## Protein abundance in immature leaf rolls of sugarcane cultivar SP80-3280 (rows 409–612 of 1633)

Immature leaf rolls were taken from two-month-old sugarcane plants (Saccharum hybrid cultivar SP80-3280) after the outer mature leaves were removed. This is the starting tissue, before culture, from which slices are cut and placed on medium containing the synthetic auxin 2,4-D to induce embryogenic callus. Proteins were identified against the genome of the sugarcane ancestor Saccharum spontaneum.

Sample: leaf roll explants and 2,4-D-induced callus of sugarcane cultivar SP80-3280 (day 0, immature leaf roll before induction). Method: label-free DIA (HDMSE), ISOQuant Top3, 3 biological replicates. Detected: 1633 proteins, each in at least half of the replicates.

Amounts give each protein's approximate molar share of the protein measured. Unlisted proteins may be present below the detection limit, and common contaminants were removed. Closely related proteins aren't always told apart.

409. Sspon.07G0007790-1A (guanosine nucleotide diphosphate dissociation inhibitor 2): 720 ppm
410. Sspon.07G0000580-1A (DEAD-box ATP-dependent RNA helicase 15-like): 720 ppm
411. Sspon.03G0034930-1B (cysteine proteinase inhibitor 12): 720 ppm
412. Sspon.06G0009570-1A (Obg-like ATPase 1): 720 ppm
413. Sspon.07G0027200-1B (enoyl-[acyl-carrier-protein] reductase): 710 ppm
414. Sspon.01G0006140-1P (26S proteasome regulatory subunit 6B homolog): 710 ppm
415. Sspon.06G0004460-1A (Dihydroxy-acid dehydratase chloroplastic): 700 ppm
416. Sspon.02G0006700-2C (Reactive Intermediate Deaminase A, chloroplastic): 700 ppm
417. Sspon.01G0012880-3C (Allene oxide cyclase, chloroplastic): 700 ppm
418. Sspon.01G0030710-2P (Cytochrome b-c1 complex subunit 7): 690 ppm
419. Sspon.06G0006290-3D (betaine aldehyde dehydrogenase 2): 690 ppm
420. Sspon.02G0017960-1A (superoxide dismutase): 680 ppm
421. Sspon.07G0032490-2D (USP family protein): 680 ppm
422. Sspon.02G0022460-2P (40S ribosomal protein S2-3): 680 ppm
423. Sspon.05G0006450-1A (unnamed protein product): 680 ppm
424. Sspon.01G0009460-2B (serine/arginine-rich-splicing factor SR34): 680 ppm
425. Sspon.01G0042430-1B (methylenetetrahydrofolate reductase 1): 670 ppm
426. Sspon.01G0032980-1A (U2 small nuclear ribonucleoprotein A'): 670 ppm
427. Sspon.04G0009330-3C (glycerophosphodiester phosphodiesterase GDPDL3): 670 ppm
428. Sspon.02G0003710-1A (UDP-arabinopyranose mutase 3): 670 ppm
429. Sspon.05G0017460-1A (protein disulfide-isomerase): 660 ppm
430. Sspon.04G0008040-9P (phenylalanine ammonia-lyase): 660 ppm
431. Sspon.06G0010910-1A (stomatin-like protein 2, mitochondrial): 660 ppm
432. Sspon.07G0027940-1P (Clathrin heavy chain 2 -like protein): 660 ppm
433. Sspon.05G0012560-1A (dihydrolipoyllysine-residue succinyltransferase component of 2-oxoglutarate dehydrogenase complex): 660 ppm
434. Sspon.02G0029050-4D (osmotin-like protein): 660 ppm
435. Sspon.08G0007650-3C (ras-related protein RIC2): 660 ppm
436. Sspon.04G0014460-2B (peroxidase P7-like): 660 ppm
437. Sspon.03G0010130-1A (ketol-acid reductoisomerase, chloroplastic): 650 ppm
438. Sspon.04G0027390-2C (KH domain-containing protein): 650 ppm
439. Sspon.06G0007940-1A (transmembrane 9 superfamily member 9): 650 ppm
440. Sspon.08G0000830-1A (catalase): 650 ppm
441. Sspon.03G0013810-1A (NADH-cytochrome b5 reductase-like protein): 640 ppm
442. Sspon.02G0010620-2B (pyruvate dehydrogenase E1 component subunit beta-2, mitochondrial): 640 ppm
443. Sspon.01G0047800-1B (calreticulin-like): 640 ppm
444. Sspon.03G0001400-1P (Linoleate 9S-lipoxygenase 2): 640 ppm
445. Sspon.04G0035140-1P (NADH dehydrogenase [ubiquinone] 1 alpha subcomplex subunit 9, mitochondrial): 640 ppm
446. Sspon.03G0022570-1A (acyl transferase 9): 640 ppm
447. Sspon.03G0016950-2B (26S proteasome non-ATPase regulatory subunit 14 homolog): 630 ppm
448. Sspon.01G0030300-2B (thioredoxin H-type 5): 630 ppm
449. Sspon.04G0015770-2C (fumarylacetoacetase): 630 ppm
450. Sspon.01G0029450-3D (Tubulin beta-4 chain): 630 ppm
451. Sspon.02G0033350-1B (gamma carbonic anhydrase 2, mitochondrial): 630 ppm
452. Sspon.06G0003910-1A (proteasome subunit alpha type-7-A): 630 ppm
453. Sspon.04G0015330-1A (26S proteasome regulatory subunit 8 homolog A): 630 ppm
454. Sspon.06G0002420-3C (ras-related protein RABA5c-like): 630 ppm
455. Sspon.02G0021530-1A (calreticulin isoform X1): 620 ppm
456. Sspon.02G0026680-3C (eukaryotic translation initiation factor 3 subunit I): 620 ppm
457. Sspon.05G0001060-1A (chlorophyll a-b binding protein CP24 10B, chloroplastic): 620 ppm
458. Sspon.04G0018470-1A (eukaryotic initiation factor 4A): 620 ppm
459. Sspon.03G0024570-2B (ras-related protein Rab7): 620 ppm
460. Sspon.06G0000200-2P (Peptidase M1 family protein): 620 ppm
461. Sspon.08G0014550-3D (GDSL esterase/lipase At5g45910-like): 620 ppm
462. Sspon.04G0003910-1A (40S ribosomal protein S8): 620 ppm
463. Sspon.01G0032950-1A (elongation factor Tu, mitochondrial): 620 ppm
464. Sspon.04G0008920-1P (26S proteasome non-ATPase regulatory subunit 6): 620 ppm
465. Sspon.01G0031950-2D (Glycine-rich RNA-binding protein RZ1A): 620 ppm
466. Sspon.02G0035090-1P (chlorophyll a-b binding protein CP29.1, chloroplastic-like): 610 ppm
467. Sspon.01G0000280-1A (tubulin beta-2 chain): 610 ppm
468. Sspon.04G0013530-1A (T-complex protein 1 subunit eta): 610 ppm
469. Sspon.03G0011500-1A (putative cytochrome c oxidase subunit 5b-like): 610 ppm
470. Sspon.06G0021590-1B (malate dehydrogenase, chloroplastic-like): 610 ppm
471. Sspon.08G0017570-1B (peptidyl-prolyl cis-trans isomerase CYP19-4-like isoform X2): 610 ppm
472. Sspon.03G0014760-1A (GTP-binding protein SAR1A): 610 ppm
473. Sspon.01G0008860-1T (ricin B-like lectin R40C1): 610 ppm
474. Sspon.08G0014990-2B (nucleosome assembly protein 1): 610 ppm
475. Sspon.06G0021820-1B (aminopeptidase M1-B): 600 ppm
476. Sspon.04G0001730-1A (probable steroid-binding protein 3): 600 ppm
477. Sspon.03G0035010-1B (transcription factor Pur-alpha 1): 600 ppm
478. Sspon.01G0006550-2D (26.7 kDa heat shock protein, chloroplastic): 600 ppm
479. Sspon.08G0003020-1A (oxygen-evolving enhancer protein 1, chloroplastic): 600 ppm
480. Sspon.02G0032530-3D: 600 ppm
481. Sspon.02G0036140-1B (26S proteasome regulatory subunit 4 homolog): 600 ppm
482. Sspon.06G0002660-1A (60S ribosomal protein L17): 600 ppm
483. Sspon.03G0004290-1A (phosphoglycerate kinase, chloroplastic): 600 ppm
484. Sspon.04G0018470-1P (eukaryotic initiation factor 4A): 600 ppm
485. Sspon.03G0006020-1A (aspartate aminotransferase, cytoplasmic): 600 ppm
486. Sspon.06G0008900-1A (3-hydroxyacyl-[acyl-carrier-protein] dehydratase FabZ-like): 600 ppm
487. Sspon.03G0013610-2B (peroxidase 72): 600 ppm
488. Sspon.07G0012580-1A (60S ribosomal protein L18): 590 ppm
489. Sspon.04G0000020-1A (thioredoxin reductase NTRB): 590 ppm
490. Sspon.01G0021090-3C (monocopper oxidase-like protein SKU5): 590 ppm
491. Sspon.06G0004000-3C (probable 26S proteasome non-ATPase regulatory subunit 3): 590 ppm
492. Sspon.07G0018540-3C (probable diaminopimelate decarboxylase, chloroplastic): 590 ppm
493. Sspon.04G0004940-1A (Pyrophosphate--fructose 6-phosphate 1-phosphotransferase subunit alpha): 590 ppm
494. Sspon.03G0025190-1A (OB-fold nucleic acid binding domain containing protein): 590 ppm
495. Sspon.03G0002250-1A (60S ribosomal protein L10a): 590 ppm
496. Sspon.03G0014960-3C (dihydrolipoyl dehydrogenase 1, mitochondrial): 590 ppm
497. Sspon.01G0028490-1A (60S ribosomal protein L13a-4): 590 ppm
498. Sspon.04G0030730-1C (tubulin-folding cofactor A): 590 ppm
499. Sspon.03G0035170-1B (importin subunit alpha-1a): 580 ppm
500. Sspon.07G0004740-1A (universal stress protein PHOS32-like): 580 ppm
501. Sspon.02G0016080-1A (ribosomal protein L35A): 580 ppm
502. Sspon.03G0009390-4D (60S ribosomal protein L18a-like isoform X3): 580 ppm
503. Sspon.07G0034100-1C (2-alkenal reductase (NADP(+)-dependent)-like): 580 ppm
504. Sspon.06G0020430-2C (Proline--tRNA ligase, cytoplasmic): 580 ppm
505. Sspon.03G0015920-1A (Thiamine pyrophosphate enzyme, C-terminal TPP-binding): 580 ppm
506. Sspon.03G0039930-1P (histone H2B.11): 580 ppm
507. Sspon.06G0004340-1A (Cytochrome c1 1 heme protein mitochondrial): 580 ppm
508. Sspon.06G0009170-3C (26S proteasome non-ATPase regulatory subunit 8 homolog A): 580 ppm
509. Sspon.01G0052770-1C (probable LL-diaminopimelate aminotransferase, chloroplastic): 570 ppm
510. Sspon.01G0005630-1A (mitochondrial outer membrane protein porin 5): 570 ppm
511. Sspon.03G0028970-1B (probable pectinesterase/pectinesterase inhibitor 51): 570 ppm
512. Sspon.08G0008780-3C (formate dehydrogenase 1, mitochondrial): 570 ppm
513. Sspon.06G0005440-1A (D-3-phosphoglycerate dehydrogenase 2, chloroplastic): 570 ppm
514. Sspon.04G0002120-1A (subtilisin-like protease SBT1.4): 570 ppm
515. Sspon.07G0016410-2B (photosynthetic NDH subunit of lumenal location 5, chloroplastic): 570 ppm
516. Sspon.02G0013570-1A (Protein disulfide isomerase-like 2-3): 560 ppm
517. Sspon.07G0012580-1T (60S ribosomal protein L18): 560 ppm
518. Sspon.02G0027260-1T (40S ribosomal protein S9-2-like): 560 ppm
519. Sspon.08G0022480-1B (20 kDa chaperonin, chloroplastic-like): 560 ppm
520. Sspon.02G0013850-1A (cysteine proteinase 2): 560 ppm
521. Sspon.04G0005750-4D (60S ribosomal protein L12-1): 560 ppm
522. Sspon.08G0014730-1P (Proteasome subunit beta type-5-A-like): 560 ppm
523. Sspon.04G0015990-1A (citrate synthase 4, mitochondrial-like): 560 ppm
524. Sspon.02G0003430-1A (60S ribosomal protein L27a-3): 560 ppm
525. Sspon.02G0018830-1A (Structure and catalytic mechanism of monodehydroascorbate reductase, MDHAR, from Oryza sativa L. japonica): 550 ppm
526. Sspon.06G0002990-1A (glycine--tRNA ligase, mitochondrial 1-like): 550 ppm
527. Sspon.01G0029890-4D (fasciclin-like arabinogalactan protein 16): 550 ppm
528. Sspon.04G0017360-2B (glyceraldehyde-3-phosphate dehydrogenase, cytosolic): 550 ppm
529. Sspon.06G0024720-1B (protein mago nashi): 550 ppm
530. Sspon.07G0011030-1A (mitochondrial dicarboxylate/tricarboxylate transporter DTC): 550 ppm
531. Sspon.04G0010990-2B (glyoxylate/succinic semialdehyde reductase 1): 550 ppm
532. Sspon.01G0048570-1P (40S ribosomal protein S15): 550 ppm
533. Sspon.05G0009290-3D (glycerophosphodiester phosphodiesterase GDPDL3): 550 ppm
534. Sspon.07G0009570-3C (UDP-glucuronic acid decarboxylase 4): 540 ppm
535. Sspon.04G0021320-4D (catalase isozyme 3): 540 ppm
536. Sspon.08G0000620-4D (DNA-binding protein MNB1B): 540 ppm
537. Sspon.02G0011010-1A (60S ribosomal protein L32-1): 540 ppm
538. Sspon.06G0018800-1A (ATP-citrate synthase alpha chain protein 2): 540 ppm
539. Sspon.02G0031860-1A (5-methyltetrahydropteroyltriglutamate--homocysteine methyltransferase 1): 540 ppm
540. Sspon.01G0000250-1A (cortical cell-delineating protein precursor): 540 ppm
541. Sspon.08G0010420-2B (ketose-bisphosphate aldolase class-II family protein): 540 ppm
542. Sspon.05G0015490-1A (Aconitate hydratase 3 mitochondrial): 540 ppm
543. Sspon.01G0048460-1P (vesicle-associated membrane protein 721): 530 ppm
544. Sspon.01G0001800-1A (NADH dehydrogenase [ubiquinone] 1 beta subcomplex subunit 7): 530 ppm
545. Sspon.01G0014190-1A (RNA-binding KH domain-containing protein PEPPER): 530 ppm
546. Sspon.03G0004220-1A (cysteine proteinase inhibitor): 530 ppm
547. Sspon.08G0011000-4D (probable glutathione S-transferase DHAR2, chloroplastic): 530 ppm
548. Sspon.04G0007360-2B (hsp70-Hsp90 organizing protein): 530 ppm
549. Sspon.03G0001350-2B (Fructokinase-1): 530 ppm
550. Sspon.03G0023020-1A (NDR1/HIN1-like protein 6): 530 ppm
551. Sspon.01G0019710-1A (Basic transcription factor 3): 530 ppm
552. Sspon.04G0025040-1P (prohibitin-3, mitochondrial-like): 530 ppm
553. Sspon.06G0019170-1A (sm-like protein LSM2): 530 ppm
554. Sspon.01G0006300-2B (glucan endo-1,3-beta-glucosidase 3): 530 ppm
555. Sspon.03G0016320-1A (coatomer subunit beta-2): 530 ppm
556. Sspon.04G0008350-1A (RAN GTPase-activating protein 2): 520 ppm
557. Sspon.03G0017510-1A (GTP-binding protein SAR1A): 520 ppm
558. Sspon.02G0022690-1A (coatomer subunit gamma-2): 520 ppm
559. Sspon.03G0034420-2C (ATP-citrate synthase beta chain protein 1): 520 ppm
560. Sspon.05G0007380-1A (Grx_C2.2 - glutaredoxin subgroup I): 520 ppm
561. Sspon.03G0024450-3C (aspartate--tRNA ligase 2, cytoplasmic-like): 520 ppm
562. Sspon.01G0009300-1A (Sucrose synthase 3): 520 ppm
563. Sspon.04G0001820-1A (T-complex protein 1 subunit alpha): 510 ppm
564. Sspon.04G0021790-1B (glutathione reductase, cytosolic): 510 ppm
565. Sspon.03G0021940-1P (Retrovirus-related Pol polyprotein LINE-1): 510 ppm
566. Sspon.03G0028270-1B (selenium-binding protein 2-like): 510 ppm
567. Sspon.02G0018980-1A (28 kDa ribonucleoprotein, chloroplastic-like): 510 ppm
568. Sspon.03G0012830-2B (ATP-dependent zinc metalloprotease FTSH 5, mitochondrial): 510 ppm
569. Sspon.04G0018190-2B (tyrosine-sulfated glycopeptide receptor 1-like): 510 ppm
570. Sspon.02G0028010-1A (bifunctional 3-dehydroquinate dehydratase/shikimate dehydrogenase, chloroplastic isoform X3): 510 ppm
571. Sspon.01G0025740-2B (Costars family protein): 510 ppm
572. Sspon.07G0002040-2B (chlorophyll a-b binding protein M9, chloroplastic): 500 ppm
573. Sspon.04G0014970-1A (dihydrolipoyllysine-residue acetyltransferase component 3 of pyruvate dehydrogenase complex, mitochondrial-like): 500 ppm
574. Sspon.07G0011920-2B (NADH dehydrogenase [ubiquinone] 1 alpha subcomplex subunit 2): 500 ppm
575. Sspon.04G0011310-3C (ribonuclease TUDOR 1-like): 500 ppm
576. Sspon.03G0032860-1B (10-deacetylbaccatin III-10-O-acetyl transferase): 500 ppm
577. Sspon.07G0003890-1A (mitochondrial-processing peptidase subunit alpha-like): 500 ppm
578. Sspon.01G0003170-1A (phosphoserine aminotransferase 1, chloroplastic-like): 500 ppm
579. Sspon.03G0004720-1A (ubiquitin-like protein SMT3): 500 ppm
580. Sspon.07G0028840-1B (phospholipid transfer protein 1): 500 ppm
581. Sspon.06G0013710-1A (40S ribosomal protein S13): 490 ppm
582. Sspon.04G0015030-3C (aminopeptidase M1-A): 490 ppm
583. Sspon.03G0014840-1A (pyrophosphate-energized vacuolar membrane proton pump-like): 490 ppm
584. Sspon.06G0032610-1C (6-phosphogluconate dehydrogenase, decarboxylating 2, chloroplastic): 490 ppm
585. Sspon.07G0027970-2D (Ubiquitin-activating enzyme E1 2): 490 ppm
586. Sspon.04G0019560-2B (3-isopropylmalate dehydratase large subunit): 490 ppm
587. Sspon.02G0026030-1A (eukaryotic translation initiation factor 5A-1/2): 490 ppm
588. Sspon.03G0021200-1A (pyruvate decarboxylase 1-like): 480 ppm
589. Sspon.04G0018980-1A (Probable ATP synthase 24 kDa subunit, mitochondrial): 480 ppm
590. Sspon.08G0016530-2B (Serine/threonine-protein phosphatase 2A 65 kDa regulatory subunit A beta isoform): 480 ppm
591. Sspon.01G0020770-1A (Monothiol glutaredoxin-S11): 480 ppm
592. Sspon.05G0036980-1D (V-type proton ATPase subunit D): 480 ppm
593. Sspon.07G0003290-2D (eukaryotic translation initiation factor 3 subunit F): 480 ppm
594. Sspon.03G0015030-1A (peroxidase 1-like): 480 ppm
595. Sspon.05G0010080-3C (PLAT domain-containing protein 3-like): 480 ppm
596. Sspon.01G0009760-4D (Nascent polypeptide-associated complex alpha subunit-like protein): 480 ppm
597. Sspon.03G0038400-1C (cytochrome b5): 470 ppm
598. Sspon.02G0042610-1P (oxygen-evolving enhancer protein 2, chloroplastic): 470 ppm
599. Sspon.04G0015770-1A (fumarylacetoacetase): 470 ppm
600. Sspon.04G0021090-2D (RuBisCO large subunit-binding protein subunit beta, chloroplastic): 470 ppm
601. Sspon.07G0034060-2D (Crystal structure of the Sorghum bicolor dhurrinase 1): 470 ppm
602. Sspon.06G0025030-1B (probable glutathione S-transferase GSTU6): 470 ppm
603. Sspon.04G0018380-1A (phosphatase 2C 59): 470 ppm
604. Sspon.03G0007520-2P (RGG repeats nuclear RNA binding protein A-like): 470 ppm
605. Sspon.04G0018960-1A (probable ATP synthase 24 kDa subunit, mitochondrial): 470 ppm
606. Sspon.02G0013930-1A (heat shock 70 kDa protein, mitochondrial): 470 ppm
607. Sspon.01G0025830-1A (probable linoleate 9S-lipoxygenase 4): 470 ppm
608. Sspon.04G0004750-2B (aspartyl protease family protein At5g10770-like): 470 ppm
609. Sspon.02G0028960-3C (translocon-associated protein beta (TRAPB) family protein): 470 ppm
610. Sspon.01G0019080-2P (chaperonin CPN60-1, mitochondrial-like): 470 ppm
611. Sspon.01G0023340-1A (Serpin-ZXA-like): 460 ppm
612. Sspon.02G0034270-1B (40S ribosomal protein S3a): 460 ppm